Proteome changes in human THP-1 macrophages polarized with IFN-gamma and LPS (M1-like)

PMA-differentiated THP-1 macrophages were treated for 48 hours with IFN-gamma and bacterial lipopolysaccharide (LPS), the standard recipe for pro-inflammatory M1-like polarization, and compared with unpolarized M0 macrophages. IFN-gamma signals mainly through STAT1 to switch on interferon-stimulated and antigen-presentation genes.

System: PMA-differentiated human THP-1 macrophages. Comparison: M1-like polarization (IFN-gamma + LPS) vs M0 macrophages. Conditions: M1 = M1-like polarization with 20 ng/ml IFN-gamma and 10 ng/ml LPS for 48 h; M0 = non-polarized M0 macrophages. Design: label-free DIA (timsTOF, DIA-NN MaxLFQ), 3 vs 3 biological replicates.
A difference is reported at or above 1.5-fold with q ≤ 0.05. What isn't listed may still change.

Of 5416 proteins tested, 130 were higher and 19 lower in “M1” than in “M0”.

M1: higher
Gene name	Name	Fold	Replicates agreeing
HLA-DRA	HLA class II histocompatibility antigen, DR alpha chain	53×	3/3
HLA-DRB1	HLA class II histocompatibility antigen, DRB1 beta chain	46×	3/3
CD74	HLA class II histocompatibility antigen gamma chain	15×	3/3
STAT1	Signal transducer and activator of transcription 1-alpha/beta	14×	3/3
LGALS3BP	Galectin-3-binding protein	7.9×	3/3
WARS1	Tryptophan--tRNA ligase, cytoplasmic	5.9×	3/3
C1QC	Complement C1q subcomponent subunit C	5.7×	3/3
APOL2	Apolipoprotein L2	5.5×	3/3
GIMAP5	GTPase IMAP family member 5	4.3×	3/3
PARP9	Protein mono-ADP-ribosyltransferase PARP9	4.1×	3/3
TAP2	Antigen peptide transporter 2	4.1×	3/3
RNF213	E3 ubiquitin-protein ligase RNF213	3.8×	3/3
TAP1	Antigen peptide transporter 1	3.8×	3/3
GIMAP4	GTPase IMAP family member 4	3.7×	3/3
TAPBP	Tapasin	3.6×	3/3
C2	Complement C2	3.6×	3/3
SIGLEC1	Sialoadhesin	3.6×	3/3
OAS1	2'-5'-oligoadenylate synthase 1	3.5×	3/3
STAT2	Signal transducer and activator of transcription 2	3.3×	3/3
HLA-C	HLA class I histocompatibility antigen, C alpha chain	3.2×	3/3
TAF2	Transcription initiation factor TFIID subunit 2	3.2×	2/2
LAP3	Cytosol aminopeptidase	3.2×	3/3
BTN3A3	Butyrophilin subfamily 3 member A3	3.1×	3/3
ITGB7	Integrin beta-7	3×	3/3
OAS2	2'-5'-oligoadenylate synthase 2	3×	3/3
MARCKS	Myristoylated alanine-rich C-kinase substrate	2.9×	3/3
IFI16	Gamma-interferon-inducible protein 16	2.8×	3/3
MVP	Major vault protein	2.8×	3/3
DTX3L	E3 ubiquitin-protein ligase DTX3L	2.8×	3/3
FYB1	FYN-binding protein 1	2.8×	3/3
CD40	Tumor necrosis factor receptor superfamily member 5	2.8×	3/3
FCGR1A	High affinity immunoglobulin gamma Fc receptor I	2.7×	3/3
HLA-B	HLA class I histocompatibility antigen, B alpha chain	2.7×	3/3
B2M	Beta-2-microglobulin	2.6×	3/3
STX11	Syntaxin-11	2.5×	3/3
IFITM3	Interferon-induced transmembrane protein 3	2.5×	3/3
PML	Protein PML	2.5×	3/3
P2RX7	P2X purinoceptor 7	2.5×	3/3
GK	Glycerol kinase	2.5×	3/3
ICAM1	Intercellular adhesion molecule 1	2.5×	3/3
HLA-A	HLA class I histocompatibility antigen, A alpha chain	2.5×	3/3
PSTPIP2	Proline-serine-threonine phosphatase-interacting protein 2	2.4×	3/3
IFIH1	Interferon-induced helicase C domain-containing protein 1	2.4×	3/3
PARP14	Protein mono-ADP-ribosyltransferase PARP14	2.4×	3/3
NUB1	NEDD8 ultimate buster 1	2.3×	3/3
PLA2G4A	Cytosolic phospholipase A2	2.3×	3/3
DDX60	Probable ATP-dependent RNA helicase DDX60	2.3×	3/3
GIMAP1	GTPase IMAP family member 1	2.3×	3/3
TYMP	Thymidine phosphorylase	2.2×	3/3
OAS3	2'-5'-oligoadenylate synthase 3	2.2×	3/3
SORT1	Sortilin	2.2×	3/3
STAT3	Signal transducer and activator of transcription 3	2.2×	3/3
TAPBPL	Tapasin-related protein	2.1×	3/3
TNFAIP2	Tumor necrosis factor alpha-induced protein 2	2.1×	3/3
FCER1G	High affinity immunoglobulin epsilon receptor subunit gamma	2.1×	3/3
FCGR2A	Low affinity immunoglobulin gamma Fc region receptor II-a	2.1×	3/3
CTSS	Cathepsin S	2.1×	3/3
LGMN	Legumain	2.1×	3/3
SOD2	Superoxide dismutase [Mn], mitochondrial	2×	3/3
APOBEC3G	DNA dC->dU-editing enzyme APOBEC-3G	2×	3/3
MTHFD2	Bifunctional methylenetetrahydrofolate dehydrogenase/cyclohydrolase, mitochondrial	2×	3/3
MX2	Interferon-induced GTP-binding protein Mx2	1.9×	3/3
IFI35	Interferon-induced 35 kDa protein	1.9×	3/3
CASP1	Caspase-1	1.9×	3/3
TLR8	Toll-like receptor 8	1.9×	3/3
PARP12	Protein mono-ADP-ribosyltransferase PARP12	1.9×	3/3
SDS	L-serine dehydratase/L-threonine deaminase	1.8×	3/3
CTSZ	Cathepsin Z	1.8×	3/3
NMI	N-myc-interactor	1.8×	3/3
PSME2	Proteasome activator complex subunit 2	1.8×	3/3
PARP4	Protein mono-ADP-ribosyltransferase PARP4	1.8×	3/3
RNF181	E3 ubiquitin-protein ligase RNF181	1.8×	3/3
ENDOG	Endonuclease G, mitochondrial	1.8×	3/3
GIMAP2	GTPase IMAP family member 2	1.8×	3/3
CYBA	Cytochrome b-245 light chain	1.7×	3/3
VRK2	Serine/threonine-protein kinase VRK2	1.7×	3/3
CYP51A1	Lanosterol 14-alpha demethylase	1.7×	3/3
MAX	Protein max	1.7×	3/3
PNISR	Arginine/serine-rich protein PNISR	1.7×	3/3
LYSMD2	LysM and putative peptidoglycan-binding domain-containing protein 2	1.7×	3/3
SP100	Nuclear autoantigen Sp-100	1.7×	3/3
PLEKHO1	Pleckstrin homology domain-containing family O member 1	1.7×	3/3
CD68	Macrosialin	1.7×	3/3
BST2	Bone marrow stromal antigen 2	1.7×	3/3
TRIM21	E3 ubiquitin-protein ligase TRIM21	1.6×	3/3
LIPA	Lysosomal acid lipase/cholesteryl ester hydrolase	1.6×	3/3
LGALS9	Galectin-9	1.6×	3/3
EIF2AK2	Interferon-induced, double-stranded RNA-activated protein kinase	1.6×	3/3
OTULINL	Inactive ubiquitin thioesterase OTULINL	1.6×	3/3
ZC3HAV1	Zinc finger CCCH-type antiviral protein 1	1.6×	3/3
SAMHD1	Deoxynucleoside triphosphate triphosphohydrolase SAMHD1	1.6×	3/3
HSD3B7	3 beta-hydroxysteroid dehydrogenase type 7	1.6×	3/3
UNC93B1	Protein unc-93 homolog B1	1.6×	3/3
CD47	Leukocyte surface antigen CD47	1.6×	3/3
CYBB	NADPH oxidase 2	1.6×	3/3
ETV6	Transcription factor ETV6	1.6×	3/3
ISG15	Ubiquitin-like protein ISG15	1.6×	3/3
PIK3AP1	Phosphoinositide 3-kinase adapter protein 1	1.6×	3/3
UBA7	Ubiquitin-like modifier-activating enzyme 7	1.6×	3/3
CTSL	Procathepsin L	1.6×	3/3
RBM47	RNA-binding protein 47	1.6×	3/3
NCF1	Neutrophil cytosol factor 1	1.5×	3/3
CHRAC1	Chromatin accessibility complex protein 1	1.5×	3/3
ZNFX1	NFX1-type zinc finger-containing protein 1	1.5×	3/3
CTSB	Cathepsin B	1.5×	3/3
OGFR	Opioid growth factor receptor	1.5×	3/3
TNS3	Tensin-3	1.5×	3/3
TRIM25	E3 ubiquitin/ISG15 ligase TRIM25	1.5×	3/3
TXNIP	Thioredoxin-interacting protein	1.5×	3/3
IFI30	Gamma-interferon-inducible lysosomal thiol reductase	1.5×	3/3
NEK5	Serine/threonine-protein kinase Nek5	1.5×	3/3
EPB41L3	Band 4.1-like protein 3	1.5×	3/3
TBC1D2B	TBC1 domain family member 2B	1.5×	3/3
NFKB2	Nuclear factor NF-kappa-B p100 subunit	1.5×	3/3
SLFN11	Schlafen family member 11	1.5×	3/3
CASP7	Caspase-7	1.5×	3/3

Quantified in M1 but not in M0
Gene	Name	Replicates detected
GBP1	Guanylate-binding protein 1	3/3
HLA-DPA1	HLA class II histocompatibility antigen, DP alpha 1 chain	3/3
HLA-DQB1	HLA class II histocompatibility antigen, DQ beta 1 chain	3/3
GBP5	Guanylate-binding protein 5	3/3
HLA-DMB	HLA class II histocompatibility antigen, DM beta chain	3/3
CALHM6	Calcium homeostasis modulator protein 6	3/3
IFIT2	Interferon-induced protein with tetratricopeptide repeats 2	3/3
HLA-DQA2	HLA class II histocompatibility antigen, DQ alpha 2 chain	3/3
GBP4	Guanylate-binding protein 4	3/3
C1QB	Complement C1q subcomponent subunit B	3/3
TRIM22	E3 ubiquitin-protein ligase TRIM22	3/3
SERPING1	Plasma protease C1 inhibitor	3/3
SAMD9L	Sterile alpha motif domain-containing protein 9-like	3/3
MX1	Interferon-induced GTP-binding protein Mx1	3/3

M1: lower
Gene	Name	Fold	Replicates agreeing
TIMP3	Metalloproteinase inhibitor 3	2×	3/3
PLIN2	Perilipin-2	1.9×	3/3
CDK1	Cyclin-dependent kinase 1	1.8×	3/3
SLC29A1	Equilibrative nucleoside transporter 1	1.8×	3/3
STMN1	Stathmin	1.7×	3/3
SLC37A2	Glucose-6-phosphate exchanger SLC37A2	1.7×	3/3
HIKESHI	Protein Hikeshi	1.6×	3/3
PPM1L	Protein phosphatase 1L	1.6×	3/3
NUCKS1	Nuclear ubiquitous casein and cyclin-dependent kinase substrate 1	1.6×	3/3
KBTBD11	Kelch repeat and BTB domain-containing protein 11	1.6×	3/3
PM20D2	Xaa-Arg dipeptidase	1.6×	3/3
NDUFB6	NADH dehydrogenase [ubiquinone] 1 beta subcomplex subunit 6	1.6×	2/2
PSMB7	Proteasome subunit beta type-7	1.6×	3/3
QPRT	Nicotinate-nucleotide pyrophosphorylase [carboxylating]	1.6×	3/3
MCM7	DNA replication licensing factor MCM7	1.5×	3/3
SHMT1	Serine hydroxymethyltransferase, cytosolic	1.5×	3/3
MCM2	DNA replication licensing factor MCM2	1.5×	3/3
DCTPP1	dCTP pyrophosphatase 1	1.5×	3/3
TIMM17B	Mitochondrial import inner membrane translocase subunit Tim17-B	1.5×	3/3

The increases are dominated by interferon-gamma targets: MHC class II chains and the invariant chain CD74, the peptide transporters TAP1 and TAP2 with tapasin, guanylate-binding proteins, STAT1 and STAT2, and tryptophanyl-tRNA synthetase (WARS1). A slight drop in DNA replication proteins such as MCM2, MCM7 and CDK1 suggests further reduced residual proliferation.